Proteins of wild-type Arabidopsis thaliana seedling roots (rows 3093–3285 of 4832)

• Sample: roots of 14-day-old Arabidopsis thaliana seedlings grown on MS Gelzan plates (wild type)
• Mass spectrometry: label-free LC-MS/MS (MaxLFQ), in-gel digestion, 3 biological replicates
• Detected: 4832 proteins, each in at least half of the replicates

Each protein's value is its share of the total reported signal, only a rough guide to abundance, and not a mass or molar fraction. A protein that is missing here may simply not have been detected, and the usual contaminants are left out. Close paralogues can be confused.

ADP-ribosylation factor GTPase-activating protein AGD3 (AGD3): 31 ppm; ABC transporter D family member 1 (ABCD1): 31 ppm; alpha-glucosidase (AGLU1): 31 ppm; Protein ABC transporter 1, mitochondrial (ABC1): 31 ppm; Protein transport protein SEC16A homolog (MAG5): 31 ppm; Zinc finger CCCH domain-containing protein 63 (ZFWD2): 31 ppm; Cysteine-rich repeat secretory protein 38 (CRRSP38): 30 ppm; AT5g42220/K5J14_2 (At5g42220): 30 ppm; At5g38020 (At5g38020): 30 ppm; 4-hydroxy-tetrahydrodipicolinate synthase 2, chloroplastic (DHDPS2): 30 ppm; Protein transport protein SEC23 A (SEC23A): 30 ppm; Rhodanese-like domain-containing protein 4, chloroplastic (STR4): 30 ppm, seen in 2 of 3; Exocyst complex component EXO70A1 (EXO70A1): 30 ppm; TMPIT-like protein (At1g33230): 30 ppm; Gls protein (DUF810) (At2g20010): 30 ppm; DUF7798 domain-containing protein (At2g15860): 30 ppm; Small ribosomal subunit protein mS23 (At1g26750): 30 ppm; UDP-glycosyltransferase 75B1 (UGT75B1): 30 ppm; Conserved oligomeric Golgi complex subunit 3 (COG3): 30 ppm; U4/U6 small nuclear ribonucleoprotein PRP4-like protein (LIS): 30 ppm; (thale cress) hypothetical protein (At5g20400): 30 ppm; Protein SHORT ROOT IN SALT MEDIUM 1 (RSA1): 30 ppm; Anaerobic nitrite reductase AHB1 (AHB1): 30 ppm; Endoplasmic reticulum vesicle transporter protein (At3g22290): 30 ppm; AT3g03330/T21P5_25 (At3g03330): 30 ppm.
Serine/threonine-protein kinase Nek5 (NEK5): 30 ppm; H/ACA ribonucleoprotein complex subunit 2-like protein (At5g08180): 30 ppm; Membrane protein of ER body-like protein (MEBL): 30 ppm; Ras-related protein RABD1 (RABD1): 30 ppm; Exosome complex component RRP41-like (RRP41L): 30 ppm, seen in 2 of 3; Soluble inorganic pyrophosphatase 2 (PPA2): 30 ppm; GPI transamidase component PIG-S-like protein (At3g07180): 30 ppm; Response to Oligogalacturonide-2 (ROG2): 30 ppm; tRNA (carboxymethyluridine(34)-5-O)-methyltransferase (TRM9): 30 ppm; Protein FATTY ACID EXPORT 3, chloroplastic (FAX3): 30 ppm; DEK domain-containing chromatin-associated protein 3 (DEK3): 30 ppm; Desiccation-related protein At2g46140 (At2g46140): 30 ppm; Serine/threonine-protein kinase RIO1 (At2g24990): 30 ppm; Photosystem I reaction center subunit IV B, chloroplastic (PSAE2): 30 ppm; AIG2-like protein B (AIG2LB): 30 ppm; Translocase of chloroplast 90, chloroplastic (TOC90): 30 ppm; Signal recognition particle receptor subunit beta (At5g05670): 30 ppm; Aldo-keto reductase family 4 member C11 (AKR4C11): 30 ppm; Chaperone protein dnaJ 15 (ATJ15): 30 ppm; Plant UBX domain-containing protein 2 (PUX2): 30 ppm; Geranylgeranyl diphosphate reductase, chloroplastic (CHLP): 30 ppm; Probable hydroxyacylglutathione hydrolase 2, chloroplastic (GLX2-4): 30 ppm; Probable Ufm1-specific protease (At3g48380): 30 ppm; XPO4: 30 ppm; Alpha-L-fucosidase 2 (FUC95A): 30 ppm.
Acetamidase/Formamidase family protein (At4g37550): 30 ppm; Sucrose synthase 4 (SUS4): 30 ppm; Uncharacterized protein At1g01930 (At1g01930): 30 ppm; non-specific serine/threonine protein kinase (At1g52540): 30 ppm; Phospholipase A1-IIgamma (DSEL): 30 ppm; Probable pectinesterase/pectinesterase inhibitor 16 (PME16): 30 ppm; Serine decarboxylase (SDC): 30 ppm; LETHAL UNLESS CBC 7 A, unfertilized embryo sac 6 (UNE6): 30 ppm; Receptor-like kinase TMK4 (TMK4): 30 ppm; Ribosome biogenesis protein BRX1 homolog 2 (BRIX1-2): 30 ppm; Casein kinase 1-like protein 13 (CKL13): 30 ppm; Adenylyltransferase and sulfurtransferase MOCS3 (MOCS3): 30 ppm; Receptor-like protein kinase HSL1 (HSL1): 30 ppm; At4g05400 (At4g05400): 29 ppm; Peptidyl-prolyl cis-trans isomerase FKBP53 (FKBP53): 29 ppm; E3 ubiquitin-protein ligase RING1-like (At3g19950): 29 ppm; Topless-related protein 2 (TPR2): 29 ppm; Large ribosomal subunit protein uL16x (RPL10C): 29 ppm, seen in 2 of 3; Protein phosphatase 1 regulatory inhibitor subunit PPP1R7 homolog (At5g19680): 29 ppm, seen in 2 of 3; Small ribosomal subunit protein uS12m (RPS12): 29 ppm, seen in 2 of 3; U3 snoRNP-associated protein-like YAO (YAO): 29 ppm; Protein Associated With Hrd1-1 (PAWH1): 29 ppm; Inositol-phosphate phosphatase (VTC4): 29 ppm; Probable bifunctional methylthioribulose-1-phosphate dehydratase/enolase-phosphatase E1 (At5g53850): 29 ppm; (thale cress) hypothetical protein (At1g09150): 29 ppm.
Sec1 family domain-containing protein MIP3 (MIP3): 29 ppm; Beta-amylase 1, chloroplastic (BAM1): 29 ppm; 4-hydroxy-3-methylbut-2-enyl diphosphate reductase, chloroplastic (ISPH): 29 ppm; Ferrochelatase-1, chloroplastic/mitochondrial (FC1): 29 ppm; Protein SWEETIE (SWEETIE): 29 ppm; PLATINUM SENSITIVE 2 LIKE, Suppressor of MEK 1 (SMEK1): 29 ppm; evolutionarily conserved C-terminal region 7 (ECT7): 29 ppm; DUF7725 domain-containing protein (At5g53620): 29 ppm; Polygalacturonase Clade F 10 (PGF10): 29 ppm; Branched-chain-amino-acid aminotransferase 6 (BCAT6): 29 ppm; CCR(Cinnamoyl coA:NADP oxidoreductase)-like 1 (CRL1): 29 ppm; Xyloglucan endotransglucosylase/hydrolase protein 19 (XTH19): 29 ppm; outer membrane 47 (AtOM47): 29 ppm; Glutathione S-transferase U22 (GSTU22): 29 ppm; PITH domain protein (DUF1000) (At2g25950): 29 ppm; ZCW7 (At1g59600): 29 ppm; Actin-related protein 9 (ARP9): 29 ppm, seen in 2 of 3; Uncharacterized protein (At5g19050): 29 ppm; AT-rich interactive domain-containing protein 4 (ARID4): 29 ppm; ARM repeat superfamily protein (At3g15180): 29 ppm; F7A19.25 protein (At1g14170): 29 ppm; Flavin-containing monooxygenase FMO GS-OX-like 2 (At1g12200): 29 ppm; Sorting nexin 2A (SNX2A): 29 ppm; L-ascorbate peroxidase 5, peroxisomal (APX5): 29 ppm; Protein NRT1/ PTR FAMILY 6.3 (NPF6.3): 29 ppm.
ATP-dependent Clp protease proteolytic subunit-related protein 4, chloroplastic (CLPR4): 29 ppm; Small nuclear ribonucleoprotein Sm D2 (At2g47640): 29 ppm; Phosphoinositide phosphatase SAC5 (SAC5): 29 ppm; Probable plastid-lipid-associated protein 10, chloroplastic (PAP10): 29 ppm; Nuclear pore complex protein NUP205 (NUP205): 29 ppm; DNAJ heat shock family protein (At4g28480): 29 ppm; Cytochrome P450 72A11 (CYP72A11): 29 ppm; Protein STRUBBELIG-RECEPTOR FAMILY 7 (SRF7): 29 ppm; mRNA cap guanine-N(7) methyltransferase 1 (At3g20650): 29 ppm; Probable serine/threonine protein kinase IREH1 (IREH1): 29 ppm; Replication factor C subunit 1 (RFC1): 29 ppm; ERAD-associated E3 ubiquitin-protein ligase HRD1A (HRD1A): 29 ppm; Protein GET4 (MDC12.19): 28 ppm; LDAP Interacting Protein (LDIP): 28 ppm; Ribosome biogenesis protein BOP1 homolog (BOP1): 28 ppm; Vacuolar protein sorting-associated protein 35B (VPS35B): 28 ppm; ESCRT-related protein CHMP1B (CHMP1B): 28 ppm; Peroxidase 64 (PER64): 28 ppm; Uncharacterized protein (At3g12590): 28 ppm; Catalase-1 (CAT1): 28 ppm; Probable arabinosyltransferase ARAD1 (ARAD1): 28 ppm; Peptidyl-prolyl cis-trans isomerase FKBP12 (FKBP12): 28 ppm, seen in 2 of 3; Serine/threonine-protein phosphatase PP1 isozyme 4 (TOPP4): 28 ppm, seen in 2 of 3; Adenylyl cyclase (At4g15640): 28 ppm; Tubulin alpha-1 chain (TUBA1): 28 ppm.
Small ribosomal subunit protein uS4y (RPS9C): 28 ppm; Uncharacterized protein At3g46280 (At3g46280): 28 ppm, seen in 2 of 3; Purple acid phosphatase 15 (PAP15): 28 ppm; Sm-like protein LSM7 (LSM7): 28 ppm; tRNA modification 82 (TRM82): 28 ppm; Protein SWOLLEN 1 (SWO1): 28 ppm; Glucan endo-1,3-beta-glucosidase 8 (At1g64760): 28 ppm; Aspartate--tRNA ligase, chloroplastic/mitochondrial (At4g33760): 28 ppm; Pentatricopeptide repeat-containing protein At3g15590, mitochondrial (At3g15590): 28 ppm; Protein ABCI7, chloroplastic (ABCI7): 28 ppm; Small ribosomal subunit protein mS75 (GCD1): 28 ppm; Nuclear pore complex protein NUP50A (NUP50A): 28 ppm; SNF1-related protein kinase regulatory subunit gamma-1-like (CBSCBS2): 28 ppm; Pterin-4-alpha-carbinolamine dehydratase 2, mitochondrial (PDL2): 28 ppm; Probable methyltransferase PMT8 (At1g04430): 28 ppm; Large ribosomal subunit protein bL20c (rpl20): 28 ppm; Protein NTM1-like 9 (NTL9): 28 ppm; GDSL esterase/lipase At3g14220 (At3g14220): 28 ppm; Pre-rRNA-processing ESF1-like protein (At3g01160): 28 ppm; Long chain base biosynthesis protein 1 (LCB1): 28 ppm; Oligouridylate-binding protein 1C (UBP1C): 28 ppm; Jacalin-related lectin 32 (JAL32): 28 ppm; Butanoate--CoA ligase AAE1 (AAE1): 28 ppm; TIR domain-containing protein (TIK): 28 ppm; Potassium transporter 7 (POT7): 28 ppm.
Uncharacterized protein (At1g03210): 28 ppm; PHD finger protein ALFIN-LIKE 2 (AL2): 28 ppm; Cleavage and polyadenylation specificity factor subunit 1 (CPSF160): 28 ppm; Uracil phosphoribosyltransferase, chloroplastic (UPP): 28 ppm; Phototropin-1 (PHOT1): 28 ppm, seen in 2 of 3; Actin-depolymerizing factor 1 (ADF1): 28 ppm; Non-specific phospholipase C4 (NPC4): 28 ppm; Phosphoglucan, water dikinase, chloroplastic (GWD3): 28 ppm; AT4g30600/F17I23_60 (At4g30600): 28 ppm; Vacuolar protein sorting-associated protein 51 homolog (VPS51): 28 ppm; DNA replication licensing factor MCM5 (MCM5): 28 ppm; Cleavage and polyadenylation specificity factor subunit 2 (CPSF100): 28 ppm; Cytochrome P450 71B26 (CYP71B26): 28 ppm; DUF1279 domain-containing protein (At2g20940): 28 ppm; Clathrin interactor EPSIN 1 (EPSIN1): 28 ppm; Protein NRT1/ PTR FAMILY 8.1 (NPF8.1): 28 ppm; Alcohol dehydrogenase-like 6 (At5g24760): 28 ppm; Polyadenylate-binding protein RBP47B' (RBP47B'): 28 ppm; Nuclear poly(A) polymerase 1 (PAPS1): 27 ppm; ATMAP4K: 27 ppm; Monothiol glutaredoxin-S15, mitochondrial (GRXS15): 27 ppm; Protein ASPARTIC PROTEASE IN GUARD CELL 1 (ASPG1): 27 ppm; At2g40980 (At2g40980): 27 ppm; Uncharacterized protein At5g51220 (At5g51220): 27 ppm; DExH-box ATP-dependent RNA helicase DExH14 (BRR2C): 27 ppm.
Starch synthase 1, chloroplastic/amyloplastic (SS1): 27 ppm; Glycolipid transfer protein 1 (GLTP1): 27 ppm; Vacuolar fusion protein MON1 homolog (MON1): 27 ppm; Ras-related protein RABA1f (RABA1F): 27 ppm; Large ribosomal subunit protein bL9c (At5g53070): 27 ppm; IMP4: 27 ppm; F-box protein At3g58530 (At3g58530): 27 ppm, seen in 2 of 3; Probable glutathione peroxidase 3, mitochondrial (GPX3): 27 ppm; Glucan endo-1,3-beta-glucosidase 6 (At5g58090): 27 ppm; Polygalacturonase Clade F 8 (PGF8): 27 ppm; Transmembrane emp24 domain-containing protein p24delta7 (At1g14010): 27 ppm; FAD-dependent oxidoreductase domain-containing protein 1 (At5g48440): 27 ppm; Small ribosomal subunit protein uS5w (RPS2D): 27 ppm; Sodium/hydrogen exchanger 1 (NHX1): 27 ppm, seen in 2 of 3; NAD(P)-binding Rossmann-fold superfamily protein (At2g02400): 27 ppm; D-lactate dehydrogenase [cytochrome], mitochondrial (DLD): 27 ppm; Splicing factor-like protein (At5g09880): 27 ppm; Anthranilate phosphoribosyltransferase, chloroplastic (PAT1): 27 ppm.